## Osmr (Oncostatin-M-specific receptor subunit beta), Mus musculus

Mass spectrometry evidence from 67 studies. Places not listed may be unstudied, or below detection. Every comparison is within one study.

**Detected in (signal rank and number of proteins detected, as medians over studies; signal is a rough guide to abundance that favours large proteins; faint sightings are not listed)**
pulmonary artery smooth muscle cells	rank 790 of 2200 (1 study)
fibroblasts	rank 1700 of 7900 (1 study)
liver sinusoidal endothelial cells	rank 1600 of 6500 (1 study)
blood plasma	rank 950 of 1700 (2 studies, 710 to 1200)
skin fibroblasts	rank 1700 of 5400 (1 study)
tenocytes	rank 2600 of 6200 (1 study)
striatum	rank 3000 of 7800 (1 study)
lymph node fibroblastic reticular cells	rank 1900 of 2800 (1 study)
lung adenocarcinoma cells	rank 2700 of 5500 (1 study)
embryonic fibroblasts	rank 2900 of 6500 (11 studies, middle half 2200 to 3600)
calvarial osteoblasts	rank 2600 of 4800 (1 study)
NIH-3T3 cells	rank 2900 of 6200 (2 studies, 2300 to 3500)
liver endothelial cells	rank 2400 of 4100 (1 study)
pericytes	rank 2700 of 5000 (1 study)
thoracic aorta	rank 3600 of 7900 (1 study)
lung	rank 4000 of 9100 (3 studies, 1400 to 6200)
kidney glomerulus	rank 4000 of 8800 (1 study)
gonadal white adipocytes	rank 3900 of 7600 (1 study)
brain endothelial cells	rank 3400 of 5500 (1 study)
hippocampus	rank 3800 of 6800 (1 study)
liver	rank 4000 of 6900 (2 studies, 2800 to 5300)
podocytes	rank 4200 of 7400 (1 study)
lung fibroblasts	rank 4100 of 7100 (1 study)
cortex	rank 4100 of 6700 (1 study)
sciatic nerve	rank 4100 of 6700 (2 studies, 3600 to 4600)
visceral adipose tissue	rank 4700 of 8700 (1 study)
subcutaneous adipose tissue	rank 5000 of 8700 (1 study)
brown adipose tissue	rank 5200 of 7900 (1 study)

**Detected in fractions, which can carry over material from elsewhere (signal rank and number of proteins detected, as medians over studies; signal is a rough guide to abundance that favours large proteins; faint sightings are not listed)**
embryonic fibroblasts, cell surface	rank 67 of 570 (1 study)

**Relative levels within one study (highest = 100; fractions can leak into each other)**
fractions of 4T1 cells: motile vesicles 100, 2800 g pellet 28, small extracellular vesicles 22, blebbisomes 21, down to large extracellular vesicles 19

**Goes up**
Lactobacillus reuteri lysate vs untreated, day 2 of differentiation, in 3T3-L1 adipocytes differentiated in culture: 2.7-fold (n=4)
adenine-induced chronic kidney disease vs control diet, both vehicle-treated, in blood serum of adult male C57BL/6JCrl mice: 1.6-fold (n=5)
wild-type C. rodentium-attached cells (6 dpi) vs uninfected, in EpCAM+ colonic epithelial cells sorted from distal colon of C57BL/6 mice: 9-fold (n=3)
CRM12 C. rodentium-attached cells (6 dpi) vs uninfected, in EpCAM+ colonic epithelial cells sorted from distal colon of C57BL/6 mice: 6.6-fold (n=3)
C. rodentium-attached vs non-attached cells, wild-type infection at 6 dpi, in EpCAM+ colonic epithelial cells sorted from distal colon of C57BL/6 mice: 1.5-fold (n=3)
C. rodentium-attached vs non-attached cells, CRM12 infection at 6 dpi, in EpCAM+ colonic epithelial cells sorted from distal colon of C57BL/6 mice: 1.4-fold (n=3)
lysolecithin lesion at 14 dpi vs no injection, in corpus callosum of mice: quantified only in 14 dpi (n=5)
CYLD-deficient vs wild-type, day 3 of reprogramming, in mouse embryonic fibroblasts and early iPSC colonies during reprogramming with Yamanaka factors: 2.6-fold (n=3)
ischemia-reperfusion injury vs sham, both on control diet, in kidney of male mice: 2.8-fold (n=3)
liver-specific Uox knockout vs control, in kidney of mice with hepatocyte-specific Uox deletion and control mice: 2.3-fold (n=6)
high-fat diet vs normal chow diet, in liver of mice: 1.6-fold (n=8)
bleomycin vs saline, in Vcan heterozygous mice, in lung tissue of mice: 1.6-fold (n=3)
day 21 vs day 7 of osteogenic differentiation, in matrix vesicles isolated from extracellular matrix of MC3T3-E1 mouse osteoblast cultures: 1.3-fold (n=3)
rd10 (vehicle-treated) vs normal C57BL/6J, in neural retina of mice at postnatal day 18: quantified only in rd10 vehicle (n=4)
cerulein-induced acute pancreatitis vs sham, in pancreas of mice: 3-fold (n=6)
imiquimod with vehicle gel vs vehicle gel only, in back skin of adult mice: 1.9-fold (n=6)
high-fat diet vs control diet, in visceral white adipose tissue of adult male C57BL/6 mice: 2.2-fold (n=6)
high-fat diet in low responders vs control diet, in visceral white adipose tissue of adult male C57BL/6 mice: 2-fold (n=6)

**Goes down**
DSS colitis day 80 vs healthy, in decellularized extracellular matrix of colon from mice: 3.5-fold (n=5)
day 3 vs day 0 of reprogramming, wild-type, in mouse embryonic fibroblasts and early iPSC colonies during reprogramming with Yamanaka factors: 3.6-fold (n=3)
day 3 vs day 0 of reprogramming, CYLD-deficient, in mouse embryonic fibroblasts and early iPSC colonies during reprogramming with Yamanaka factors: 2.5-fold (n=3)
medium from Atg7 knockout adipocytes vs medium from wild type adipocytes, both on high-fat diet, in medium conditioned for 24 h by gonadal white adipose tissue adipocytes from high-fat-diet-fed mice: 1.7-fold (n=4)
CMTR1 conditional knockout (Emx1-Cre) vs wild type, in hippocampus of 10-week-old male mice: 1.4-fold (n=4)
450 mOsm/l medium vs 350 mOsm/l control, both at 37 °C, in quiescent primary lung fibroblasts from mice, grown to confluence in culture: 1.4-fold (n=2)
IgE and IL-33 vs untreated, in cultured primary mouse mast cells: quantified only in untreated (n=4)
IL-4 and IL-33 vs untreated, in cultured primary mouse mast cells: quantified only in untreated (n=4)
IgE, IL-4 and IL-33 vs untreated, in cultured primary mouse mast cells: quantified only in untreated (n=4)
24 h 2D culture of primary hepatocytes vs whole liver, in primary hepatocytes isolated from liver of adult male C57BL/6NTac mice and 2D-cultured vs liver of adult male C57BL/6NTac mice: 2.7-fold (n=8)
zileuton vs vehicle gel, both with imiquimod, in back skin of adult mice: 1.6-fold (n=6)
cligosiban vs vehicle gel, both with imiquimod, in back skin of adult mice: 1.7-fold (n=6)
anti-IL-17RA antibody vs vehicle gel, both with imiquimod, in back skin of adult mice: 1.6-fold (n=6)

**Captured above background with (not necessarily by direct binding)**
astrocyte TurboID pull-down vs tdTomato control pull-down, both PBS-injected, in streptavidin pull-downs of biotinylated proteins from cortex of adult mice with astrocyte-specific AAV expression: quantified only in TurboID PBS (n=3)
astrocyte TurboID pull-down vs tdTomato control pull-down, both LPS-injected, in streptavidin pull-downs of biotinylated proteins from cortex of adult mice with astrocyte-specific AAV expression: quantified only in TurboID LPS (n=3)
C15-TurboID proximity labeling vs 802-TurboID control, in streptavidin pull-downs from mouse cells expressing ectromelia virus C15 protein constructs: 3.9-fold (n=5)

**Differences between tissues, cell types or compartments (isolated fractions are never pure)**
MoVes vs small EVs, in extracellular vesicles from mouse 4T1 breast cancer cells: 4.8-fold higher (n=3)
MoVes vs large EVs, in extracellular vesicles from mouse 4T1 breast cancer cells: 4.2-fold higher (n=3)
dorsal spinal cord vs dorsal root ganglia, in Mus musculus: quantified only in DRG (n=6)
cranial vs spinal motor neurons, both untreated at 0 h, in Mus musculus: 2.5-fold higher (n=2)
lung vs liver, ZT10, in Mus musculus nuclear extract: quantified only in Lung ZT10 (n=3)

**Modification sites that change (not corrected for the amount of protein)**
S781 phosphorylation (O70458): TNF vs untreated, both insulin-stimulated, in mouse 3T3-L1 adipocytes differentiated in culture: 5.2-fold higher (n=4)
S781 phosphorylation (O70458): TNF vs untreated, both unstimulated, in mouse 3T3-L1 adipocytes differentiated in culture: 3.5-fold higher (n=4)
S902 phosphorylation (O70458): HBSS starvation (1 h) vs fed DMEM, in ULK1-re-expressing cells, in ULK1/ULK2 double knockout mouse embryonic fibroblasts: 3.7-fold lower (n=5)